Bos taurus Guanine deaminase (GDA)

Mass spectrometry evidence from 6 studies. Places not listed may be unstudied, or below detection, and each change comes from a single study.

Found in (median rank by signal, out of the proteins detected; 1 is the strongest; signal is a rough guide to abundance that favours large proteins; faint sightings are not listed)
cerebral cortex: rank 280 of 1200 (1 study)
submandibular gland: rank 960 of 3100 (1 study)
arcuate nucleus: rank 1100 of 4300 (1 study)
kidney: rank 1500 of 5200 (1 study)
testis: rank 1900 of 4400 (1 study)
rumen epithelium: rank 2000 of 3000 (1 study)